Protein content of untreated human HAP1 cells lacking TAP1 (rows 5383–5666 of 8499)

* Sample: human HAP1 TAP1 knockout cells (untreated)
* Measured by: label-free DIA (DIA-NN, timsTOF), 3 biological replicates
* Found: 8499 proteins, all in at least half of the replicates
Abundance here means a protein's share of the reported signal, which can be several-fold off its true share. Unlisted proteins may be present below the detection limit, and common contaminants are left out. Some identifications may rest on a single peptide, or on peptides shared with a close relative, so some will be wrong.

* Protein FAM124A (FAM124A) [Q86V42] [27 ppm]
* Biogenesis of lysosome-related organelles complex 1 subunit 4 (BLOC1S4) [Q9NUP1] [27 ppm]
* IQ motif and SEC7 domain-containing protein 1 (IQSEC1) [Q6DN90] [27 ppm]
* NEDD4-binding protein 1 (N4BP1) [O75113] [27 ppm]
* Vacuolar protein sorting-associated protein 41 homolog (VPS41) [P49754] [27 ppm]
* B-cell CLL/lymphoma 7 protein family member B (BCL7B) [Q9BQE9] [27 ppm]
* Tax1-binding protein 1 (TAX1BP1) [Q86VP1] [27 ppm]
* ASNSD1 upstream open reading frame protein (ASDURF) [L0R819] [27 ppm]
* Coiled-coil domain-containing protein 71 (CCDC71) [Q8IV32] [27 ppm]
* Zinc finger CCCH-type with G patch domain-containing protein (ZGPAT) [Q8N5A5] [27 ppm]
* PAX-interacting protein 1 (PAXIP1) [Q6ZW49] [27 ppm]
* Transmembrane prolyl 4-hydroxylase (P4HTM) [Q9NXG6] [27 ppm]
* Tumor suppressor ARF (CDKN2A) [Q8N726] [27 ppm]
* Protein MCM10 homolog (MCM10) [Q7L590] [27 ppm]
* MBT domain-containing protein 1 (MBTD1) [Q05BQ5] [27 ppm]
* All trans-polyprenyl-diphosphate synthase PDSS2 (PDSS2) [Q86YH6] [27 ppm]
* Threonine--tRNA ligase 2, cytoplasmic (TARS3) [A2RTX5] [27 ppm]
* Membrane-bound transcription factor site-2 protease (MBTPS2) [O43462] [27 ppm]
* Nocturnin (NOCT) [Q9UK39] [27 ppm]
* Dehydrogenase/reductase SDR family member 7B (DHRS7B) [Q6IAN0] [27 ppm]
* Intraflagellar transport protein 25 homolog (IFT25) [Q9Y547] [27 ppm]
* Bcl-2-like protein 1 (BCL2L1) [Q07817] [27 ppm]
* ORM1-like protein 3 (ORMDL3) [Q8N138] [27 ppm]
* Band 4.1-like protein 1 (EPB41L1) [Q9H4G0] [27 ppm]
* Membrane cofactor protein (CD46) [P15529] [27 ppm]
* Cyclin-L1 (CCNL1) [Q9UK58] [27 ppm]
* Zinc-regulated GTPase metalloprotein activator 1B (ZNG1B) [Q8IUF1] [27 ppm]
* Mediator of RNA polymerase II transcription subunit 19 (MED19) [A0JLT2] [27 ppm]
* Polypeptide N-acetylgalactosaminyltransferase 11 (GALNT11) [Q8NCW6] [27 ppm, found in 2 of 3]
* Lysosomal phospholipase A and acyltransferase (PLA2G15) [Q8NCC3] [27 ppm]
* Cotranscriptional regulator ARB2A (ARB2A) [Q8WUF8] [27 ppm]
* Uridine phosphorylase 1 (UPP1) [Q16831] [27 ppm]
* Pyridine nucleotide-disulfide oxidoreductase domain-containing protein 1 (PYROXD1) [Q8WU10] [27 ppm]
* Disintegrin and metalloproteinase domain-containing protein 9 (ADAM9) [Q13443] [27 ppm]
* Peroxisomal trans-2-enoyl-CoA reductase (PECR) [Q9BY49] [27 ppm]
* Pleckstrin homology domain-containing family G member 1 (PLEKHG1) [Q9ULL1] [27 ppm]
* E3 ubiquitin-protein ligase TM129 (TMEM129) [A0AVI4] [27 ppm]
* Protein FAM32A (FAM32A) [Q9Y421] [27 ppm]
* Dehydrogenase/reductase SDR family member 11 (DHRS11) [Q6UWP2] [27 ppm]
* Diphthine--ammonia ligase (DPH6) [Q7L8W6] [27 ppm]
* Protein phosphatase inhibitor 2 (PPP1R2) [P41236] [27 ppm]
* Diphthine methyltransferase (DPH7) [Q9BTV6] [27 ppm]
* Secernin-3 (SCRN3) [Q0VDG4] [27 ppm]
* Acyl-CoA-binding domain-containing protein 5 (ACBD5) [Q5T8D3] [27 ppm]
* Leucine-rich repeat-containing protein 42 (LRRC42) [Q9Y546] [27 ppm]
* AT-rich interactive domain-containing protein 4B (ARID4B) [Q4LE39] [27 ppm]
* [Pyruvate dehydrogenase (acetyl-transferring)] kinase isozyme 1, mitochondrial (PDK1) [Q15118] [27 ppm]
* 2-oxoglutarate and iron-dependent oxygenase JMJD4 (JMJD4) [Q9H9V9] [27 ppm]
* E3 ubiquitin-protein ligase TRIM38 (TRIM38) [O00635] [27 ppm]
* Glycoprotein endo-alpha-1,2-mannosidase (MANEA) [Q5SRI9] [27 ppm]
* Zinc finger CCHC domain-containing protein 9 (ZCCHC9) [Q8N567] [27 ppm]
* Gasdermin-E (GSDME) [O60443] [27 ppm]
* Complex I intermediate-associated protein 30, mitochondrial (NDUFAF1) [Q9Y375] [27 ppm]
* Histone-lysine N-methyltransferase MECOM (MECOM) [Q03112] [27 ppm]
* RNA exonuclease 1 homolog (REXO1) [Q8N1G1] [27 ppm]
* tRNA wybutosine-synthesizing protein 3 homolog (TYW3) [Q6IPR3] [27 ppm]
* Protein zyg-11 homolog B (ZYG11B) [Q9C0D3] [27 ppm]
* Atypical kinase COQ8B, mitochondrial (COQ8B) [Q96D53] [27 ppm]
* Pre-B-cell leukemia transcription factor-interacting protein 1 (PBXIP1) [Q96AQ6] [27 ppm]
* Conserved oligomeric Golgi complex subunit 8 (COG8) [Q96MW5] [27 ppm]
* Smoothelin (SMTN) [P53814] [27 ppm]
* RecQ-mediated genome instability protein 2 (RMI2) [Q96E14] [27 ppm]
* DnaJ homolog subfamily C member 16 (DNAJC16) [Q9Y2G8] [27 ppm]
* Neurogenic locus notch homolog protein 2 (NOTCH2) [Q04721] [27 ppm]
* Nucleolar protein 12 (NOL12) [Q9UGY1] [27 ppm]
* Lysine-specific histone demethylase 2 (KDM1B) [Q8NB78] [27 ppm]
* Ceramide synthase 1 (CERS1) [P27544] [27 ppm]
* Ras-related protein Rab-2B (RAB2B) [Q8WUD1] [27 ppm]
* cAMP-dependent protein kinase type II-beta regulatory subunit (PRKAR2B) [P31323] [27 ppm]
* Actin-related protein 8 (ACTR8) [Q9H981] [27 ppm]
* Copine-8 (CPNE8) [Q86YQ8] [27 ppm]
* Mitochondrial basic amino acids transporter (SLC25A29) [Q8N8R3] [27 ppm]
* LLGL scribble cell polarity complex component 2 (LLGL2) [Q6P1M3] [27 ppm]
* Anaphase-promoting complex subunit 16 (ANAPC16) [Q96DE5] [27 ppm]
* Protein FAN (NSMAF) [Q92636] [27 ppm]
* CKLF-like MARVEL transmembrane domain-containing protein 3 (CMTM3) [Q96MX0] [27 ppm]
* Phospholipid-transporting ATPase VD (ATP10D) [Q9P241] [27 ppm]
* Leukocyte receptor cluster member 9 (LENG9) [Q96B70] [27 ppm]
* mRNA-decapping enzyme 1B (DCP1B) [Q8IZD4] [27 ppm]
* Serine/arginine-rich splicing factor 12 (SRSF12) [Q8WXF0] [27 ppm]
* PHD finger protein 19 (PHF19) [Q5T6S3] [27 ppm]
* Cytosolic arginine sensor for mTORC1 subunit 2 (CASTOR2) [A6NHX0] [27 ppm]
* FRAS1-related extracellular matrix protein 2 (FREM2) [Q5SZK8] [27 ppm]
* Tryptophan--tRNA ligase, mitochondrial (WARS2) [Q9UGM6] [27 ppm]
* TBC1 domain family member 10B (TBC1D10B) [Q4KMP7] [27 ppm]
* PRKR-interacting protein 1 (PRKRIP1) [Q9H875] [27 ppm]
* Myotubularin-related protein 12 (MTMR12) [Q9C0I1] [27 ppm]
* Phosphatidylinositol 4,5-bisphosphate 3-kinase catalytic subunit alpha isoform (PIK3CA) [P42336] [27 ppm]
* Guanine nucleotide-binding protein G(z) subunit alpha (GNAZ) [P19086] [27 ppm]
* Protein RUFY3 (RUFY3) [Q7L099] [27 ppm]
* Starch-binding domain-containing protein 1 (STBD1) [O95210] [27 ppm]
* Kelch-like protein 36 (KLHL36) [Q8N4N3] [27 ppm]
* RING finger protein unkempt homolog (UNK) [Q9C0B0] [27 ppm]
* Activity-dependent neuroprotector homeobox protein 2 (ADNP2) [Q6IQ32] [27 ppm]
* Leucine-rich repeat and calponin homology domain-containing protein 4 (LRCH4) [O75427] [27 ppm]
* Phosphatidate phosphatase LPIN1 (LPIN1) [Q14693] [27 ppm]
* Liprin-beta-2 (PPFIBP2) [Q8ND30] [27 ppm]
* Peroxisomal leader peptide-processing protease (TYSND1) [Q2T9J0] [27 ppm]
* Glutamine and serine-rich protein 1 (QSER1) [Q2KHR3] [27 ppm]
* Polypeptide N-acetylgalactosaminyltransferase 1 (GALNT1) [Q10472] [27 ppm]
* Ceramide synthase 5 (CERS5) [Q8N5B7] [27 ppm]
* E3 ISG15--protein ligase HERC5 (HERC5) [Q9UII4] [27 ppm]
* Serine/threonine-protein kinase D1 (PRKD1) [Q15139] [27 ppm]
* Calpain-7 (CAPN7) [Q9Y6W3] [27 ppm]
* WD repeat-containing protein 20 (WDR20) [Q8TBZ3] [26 ppm]
* Beta-2-microglobulin (B2M) [P61769] [26 ppm]
* Transmembrane protein 87A (TMEM87A) [Q8NBN3] [26 ppm]
* C-myc promoter-binding protein (DENND4A) [Q7Z401] [26 ppm]
* 2-(3-amino-3-carboxypropyl)histidine synthase subunit 1 (DPH1) [Q9BZG8] [26 ppm]
* Probable proline--tRNA ligase, mitochondrial (PARS2) [Q7L3T8] [26 ppm]
* Ras-specific guanine nucleotide-releasing factor RalGPS2 (RALGPS2) [Q86X27] [26 ppm]
* Carboxy-terminal domain RNA polymerase II polypeptide A small phosphatase 1 (CTDSP1) [Q9GZU7] [26 ppm]
* Bublin coiled-coil protein (BBLN) [Q9BUW7] [26 ppm]
* Ectonucleotide pyrophosphatase/phosphodiesterase family member 1 (ENPP1) [P22413] [26 ppm]
* Probable ATP-dependent RNA helicase DDX59 (DDX59) [Q5T1V6] [26 ppm]
* Brain mitochondrial carrier protein 1 (SLC25A14) [O95258] [26 ppm]
* Sialate O-acetylesterase (SIAE) [Q9HAT2] [26 ppm]
* Attractin (ATRN) [O75882] [26 ppm]
* Peroxisomal membrane protein PEX16 (PEX16) [Q9Y5Y5] [26 ppm]
* Protein odr-4 homolog (ODR4) [Q5SWX8] [26 ppm]
* Rhophilin-2 (RHPN2) [Q8IUC4] [26 ppm]
* Protein FAM83H (FAM83H) [Q6ZRV2] [26 ppm]
* G-protein coupled receptor family C group 5 member B (GPRC5B) [Q9NZH0] [26 ppm]
* Glypican-6 (GPC6) [Q9Y625] [26 ppm]
* Echinoderm microtubule-associated protein-like 1 (EML1) [O00423] [26 ppm]
* PH domain leucine-rich repeat-containing protein phosphatase 1 (PHLPP1) [O60346] [26 ppm]
* Protein LSM14 homolog B (LSM14B) [Q9BX40] [26 ppm]
* G-protein coupled receptor family C group 5 member C (GPRC5C) [Q9NQ84] [26 ppm]
* RNA-binding protein Nova-2 (NOVA2) [Q9UNW9] [26 ppm]
* tRNA-uridine aminocarboxypropyltransferase 2 (DTWD2) [Q8NBA8] [26 ppm]
* U7 snRNA-associated Sm-like protein LSm11 (LSM11) [P83369] [26 ppm]
* Neuralized-like protein 4 (NEURL4) [Q96JN8] [26 ppm]
* Biogenesis of lysosome-related organelles complex 1 subunit 3 (BLOC1S3) [Q6QNY0] [26 ppm]
* ATP-sensitive inward rectifier potassium channel 1 (KCNJ1) [P48048] [26 ppm]
* BLOC-2 complex member HPS3 (HPS3) [Q969F9] [26 ppm]
* Trimethyllysine dioxygenase, mitochondrial (TMLHE) [Q9NVH6] [26 ppm]
* Histone-lysine N-methyltransferase SETD2 (SETD2) [Q9BYW2] [26 ppm]
* Arrestin domain-containing protein 1 (ARRDC1) [Q8N5I2] [26 ppm]
* Zinc finger protein 385B (ZNF385B) [Q569K4] [26 ppm]
* Vacuolar fusion protein MON1 homolog A (MON1A) [Q86VX9] [26 ppm]
* Protein FAM76A (FAM76A) [Q8TAV0] [26 ppm]
* U7 snRNA-associated Sm-like protein LSm10 (LSM10) [Q969L4] [26 ppm]
* Conserved oligomeric Golgi complex subunit 2 (COG2) [Q14746] [26 ppm]
* Protein NPAT (NPAT) [Q14207] [26 ppm]
* Delta(14)-sterol reductase TM7SF2 (TM7SF2) [O76062] [26 ppm]
* Methionyl-tRNA formyltransferase, mitochondrial (MTFMT) [Q96DP5] [26 ppm]
* N-alpha-acetyltransferase 40 (NAA40) [Q86UY6] [26 ppm]
* Probable E3 ubiquitin-protein ligase HECTD4 (HECTD4) [Q9Y4D8] [26 ppm]
* Mitochondrial mRNA pseudouridine synthase RPUSD3 (RPUSD3) [Q6P087] [26 ppm]
* Tumor protein p53-inducible protein 11 (TP53I11) [O14683] [26 ppm]
* Serine/threonine-protein kinase 38-like (STK38L) [Q9Y2H1] [26 ppm]
* Nuclear receptor-binding factor 2 (NRBF2) [Q96F24] [26 ppm]
* NK-tumor recognition protein (NKTR) [P30414] [26 ppm]
* Putative Polycomb group protein ASXL2 (ASXL2) [Q76L83] [26 ppm]
* SOSS complex subunit B1 (NABP2) [Q9BQ15] [26 ppm]
* Methyl-CpG-binding domain protein 2 (MBD2) [Q9UBB5] [26 ppm]
* Disco-interacting protein 2 homolog A (DIP2A) [Q14689] [26 ppm]
* MSL complex subunit 3 (MSL3) [Q8N5Y2] [26 ppm]
* Ubiquitin-associated domain-containing protein 1 (UBAC1) [Q9BSL1] [26 ppm]
* Hypermethylated in cancer 2 protein (HIC2) [Q96JB3] [26 ppm]
* Coiled-coil domain-containing protein 85C (CCDC85C) [A6NKD9] [26 ppm]
* Leukocyte receptor cluster member 1 (LENG1) [Q96BZ8] [26 ppm]
* Mitochondrial nucleoid-associated protein 1 (MTNAP1) [Q9BSJ5] [26 ppm]
* Pannexin-1 (PANX1) [Q96RD7] [26 ppm]
* Neuronal calcium sensor 1 (NCS1) [P62166] [26 ppm]
* Tyrosine-protein kinase JAK1 (JAK1) [P23458] [26 ppm]
* tRNA N(3)-cytidine methyltransferase METTL2B (METTL2B) [Q6P1Q9] [26 ppm]
* Pseudouridylate synthase TRUB2, mitochondrial (TRUB2) [O95900] [26 ppm]
* Pro-cathepsin H (CTSH) [P09668] [26 ppm]
* POU domain, class 3, transcription factor 4 (POU3F4) [P49335] [26 ppm]
* Allograft inflammatory factor 1-like (AIF1L) [Q9BQI0] [26 ppm]
* UPF0598 protein C8orf82 (C8orf82) [Q6P1X6] [26 ppm]
* NF-kappa-B essential modulator (IKBKG) [Q9Y6K9] [26 ppm]
* Centrosomal protein of 44 kDa (CEP44) [Q9C0F1] [26 ppm]
* Pleckstrin homology domain-containing family F member 1 (PLEKHF1) [Q96S99] [26 ppm]
* Kinesin-like protein KIF7 (KIF7) [Q2M1P5] [26 ppm]
* B-cell CLL/lymphoma 7 protein family member A (BCL7A) [Q4VC05] [26 ppm]
* Dysbindin (DTNBP1) [Q96EV8] [26 ppm]
* UPF0461 protein C5orf24 (C5orf24) [Q7Z6I8] [26 ppm]
* Runt-related transcription factor 3 (RUNX3) [Q13761] [26 ppm]
* Paraneoplastic antigen Ma2 (PNMA2) [Q9UL42] [26 ppm]
* Myocardin-related transcription factor A (MRTFA) [Q969V6] [26 ppm]
* Rho guanine nucleotide exchange factor 11 (ARHGEF11) [O15085] [26 ppm]
* Zinc finger protein 830 (ZNF830) [Q96NB3] [26 ppm]
* Transcription initiation factor TFIID subunit 1 (TAF1) [P21675] [26 ppm]
* BTB/POZ domain-containing protein KCTD9 (KCTD9) [Q7L273] [26 ppm]
* Zinc finger CCCH domain-containing protein 4 (ZC3H4) [Q9UPT8] [26 ppm]
* C-Maf-inducing protein (CMIP) [Q8IY22] [26 ppm]
* Synaptosomal-associated protein 47 (SNAP47) [Q5SQN1] [26 ppm]
* Protein-lysine N-methyltransferase EEF2KMT (EEF2KMT) [Q96G04] [26 ppm]
* mRNA decay activator protein ZFP36L2 (ZFP36L2) [P47974] [26 ppm]
* Bifunctional 3'-5' exonuclease/ATP-dependent helicase WRN (WRN) [Q14191] [26 ppm]
* Kelch-like protein 7 (KLHL7) [Q8IXQ5] [26 ppm]
* GRIP and coiled-coil domain-containing protein 2 (GCC2) [Q8IWJ2] [26 ppm]
* Large ribosomal subunit protein mL65 (MRPS30) [Q9NP92] [26 ppm]
* Putative ribosome-binding factor A, mitochondrial (RBFA) [Q8N0V3] [26 ppm]
* Coiled-coil domain-containing protein 167 (CCDC167) [Q9P0B6] [26 ppm]
* Ral GTPase-activating protein subunit alpha-1 (RALGAPA1) [Q6GYQ0] [26 ppm]
* Protein IMPACT (IMPACT) [Q9P2X3] [26 ppm]
* Cytochrome c oxidase assembly protein COX16 homolog, mitochondrial (COX16) [Q9P0S2] [26 ppm]
* Autophagy-related protein 2 homolog A (ATG2A) [Q2TAZ0] [26 ppm]
* HAUS augmin-like complex subunit 3 (HAUS3) [Q68CZ6] [26 ppm]
* Ubiquitin carboxyl-terminal hydrolase 42 (USP42) [Q9H9J4] [26 ppm]
* UDP-GalNAc:beta-1,3-N-acetylgalactosaminyltransferase 2 (B3GALNT2) [Q8NCR0] [26 ppm]
* Galectin-8 (LGALS8) [O00214] [26 ppm]
* DNA-binding protein RFX7 (RFX7) [Q2KHR2] [26 ppm]
* Protein BANP (BANP) [Q8N9N5] [26 ppm]
* Paired amphipathic helix protein Sin3b (SIN3B) [O75182] [26 ppm]
* Ribonuclease T2 (RNASET2) [O00584] [26 ppm]
* Zinc finger protein 516 (ZNF516) [Q92618] [26 ppm]
* Inhibitor of nuclear factor kappa-B kinase subunit beta (IKBKB) [O14920] [26 ppm]
* Kinesin-like protein KIF3B (KIF3B) [O15066] [26 ppm]
* Sorting nexin-8 (SNX8) [Q9Y5X2] [25 ppm]
* Baculoviral IAP repeat-containing protein 2 (BIRC2) [Q13490] [25 ppm]
* Transcription initiation factor TFIID subunit 8 (TAF8) [Q7Z7C8] [25 ppm]
* Glycerol-3-phosphate acyltransferase 4 (GPAT4) [Q86UL3] [25 ppm]
* Homer protein homolog 2 (HOMER2) [Q9NSB8] [25 ppm]
* Transcriptional regulator Kaiso (ZBTB33) [Q86T24] [25 ppm]
* Non-lysosomal glucosylceramidase (GBA2) [Q9HCG7] [25 ppm]
* Myb/SANT-like DNA-binding domain-containing protein 2 (MSANTD2) [Q6P1R3] [25 ppm]
* Bcl-2-like protein 12 (BCL2L12) [Q9HB09] [25 ppm]
* CCR4-NOT transcription complex subunit 4 (CNOT4) [O95628] [25 ppm]
* Zinc finger and BTB domain-containing protein 21 (ZBTB21) [Q9ULJ3] [25 ppm]
* Golgi membrane protein 1 (GOLM1) [Q8NBJ4] [25 ppm]
* Cobalamin trafficking protein CblD (MMADHC) [Q9H3L0] [25 ppm]
* Huntingtin-interacting protein K (HYPK) [Q9NX55] [25 ppm]
* Eukaryotic translation initiation factor 2-alpha kinase 1 (EIF2AK1) [Q9BQI3] [25 ppm]
* F-box only protein 11 (FBXO11) [Q86XK2] [25 ppm]
* Ubiquitin-conjugating enzyme E2 variant 3 (UEVLD) [Q8IX04] [25 ppm]
* Protein ABHD18 (ABHD18) [Q0P651] [25 ppm]
* Phosphatidylcholine transfer protein (PCTP) [Q9UKL6] [25 ppm]
* Tectonin beta-propeller repeat-containing protein 2 (TECPR2) [O15040] [25 ppm]
* Carboxypeptidase E (CPE) [P16870] [25 ppm]
* Caspase-2 (CASP2) [P42575] [25 ppm]
* Protein mono-ADP-ribosyltransferase PARP16 (PARP16) [Q8N5Y8] [25 ppm]
* Neuronal-specific septin-3 (SEPTIN3) [Q9UH03] [25 ppm]
* Cap-specific mRNA (nucleoside-2'-O-)-methyltransferase 2 (CMTR2) [Q8IYT2] [25 ppm]
* ATPase family AAA domain-containing protein 2B (ATAD2B) [Q9ULI0] [25 ppm]
* Neogenin (NEO1) [Q92859] [25 ppm]
* T-complex protein 1 subunit zeta-2 (CCT6B) [Q92526] [25 ppm]
* Distal membrane-arm assembly complex protein 2 (DMAC2) [Q9NW81] [25 ppm]
* Trafficking protein particle complex subunit 14 (TRAPPC14) [Q8WVR3] [25 ppm]
* Cytochrome c oxidase assembly protein COX11, mitochondrial (COX11) [Q9Y6N1] [25 ppm]
* Zinc finger protein 627 (ZNF627) [Q7L945] [25 ppm]
* Protein PRR14L (PRR14L) [Q5THK1] [25 ppm]
* BAG family molecular chaperone regulator 4 (BAG4) [O95429] [25 ppm]
* TAF6-like RNA polymerase II p300/CBP-associated factor-associated factor 65 kDa subunit 6L (TAF6L) [Q9Y6J9] [25 ppm]
* Insulin receptor (INSR) [P06213] [25 ppm]
* Ubiquitin-like protein ISG15 (ISG15) [P05161] [25 ppm]
* Mitochondrial tRNA-specific 2-thiouridylase 1 (TRMU) [O75648] [25 ppm]
* Sphingosine-1-phosphate phosphatase 1 (SGPP1) [Q9BX95] [25 ppm]
* Protein phosphatase 1E (PPM1E) [Q8WY54] [25 ppm]
* BLOC-1-related complex subunit 6 (BORCS6) [Q96GS4] [25 ppm]
* Phytanoyl-CoA dioxygenase, peroxisomal (PHYH) [O14832] [25 ppm]
* Dolichyl-diphosphooligosaccharide--protein glycosyltransferase subunit TUSC3 (TUSC3) [Q13454] [25 ppm]
* Vesicle-associated membrane protein 2 (VAMP2) [P63027] [25 ppm]
* Reticulon-4 receptor-like 2 (RTN4RL2) [Q86UN3] [25 ppm]
* tRNA-splicing endonuclease subunit Sen2 (TSEN2) [Q8NCE0] [25 ppm]
* Lysine-specific demethylase 6A (KDM6A) [O15550] [25 ppm]
* Auxilin (DNAJC6) [O75061] [25 ppm]
* HEAT repeat-containing protein 5B (HEATR5B) [Q9P2D3] [25 ppm]
* Zinc transporter ZIP11 (SLC39A11) [Q8N1S5] [25 ppm]
* TBC1 domain family member 2B (TBC1D2B) [Q9UPU7] [25 ppm]
* Cell division cycle 7-related protein kinase (CDC7) [O00311] [25 ppm]
* Glycerophosphodiester phosphodiesterase 1 (GDE1) [Q9NZC3] [25 ppm]
* WD repeat domain-containing protein 83 (WDR83) [Q9BRX9] [25 ppm]
* Propionyl-CoA carboxylase alpha chain, mitochondrial (PCCA) [P05165] [25 ppm]
* Serine/threonine-protein kinase B-raf (BRAF) [P15056] [25 ppm]
* Synaptotagmin-like protein 4 (SYTL4) [Q96C24] [25 ppm]
* E3 SUMO-protein ligase PIAS1 (PIAS1) [O75925] [25 ppm]
* Period circadian protein homolog 3 (PER3) [P56645] [25 ppm]
* Kinesin-like protein KIF21A (KIF21A) [Q7Z4S6] [25 ppm]
* StAR-related lipid transfer protein 3 (STARD3) [Q14849] [25 ppm]
* Mediator of RNA polymerase II transcription subunit 7 (MED7) [O43513] [25 ppm]
* BRCA1-A complex subunit RAP80 (UIMC1) [Q96RL1] [25 ppm]
* Guanine nucleotide exchange protein SMCR8 (SMCR8) [Q8TEV9] [25 ppm]
* Polycomb group RING finger protein 6 (PCGF6) [Q9BYE7] [25 ppm]
* Guanosine-3',5'-bis(diphosphate) 3'-pyrophosphohydrolase MESH1 (HDDC3) [Q8N4P3] [25 ppm]
* Oxidation resistance protein 1 (OXR1) [Q8N573] [25 ppm]
* Ras-responsive element-binding protein 1 (RREB1) [Q92766] [25 ppm]
* Alpha-ketoglutarate-dependent dioxygenase alkB homolog 4 (ALKBH4) [Q9NXW9] [25 ppm]
* Transcription factor 12 (TCF12) [Q99081] [25 ppm]
* O-phosphoseryl-tRNA(Sec) selenium transferase (SEPSECS) [Q9HD40] [25 ppm]
* E3 ubiquitin-protein ligase RNF10 (RNF10) [Q8N5U6] [25 ppm]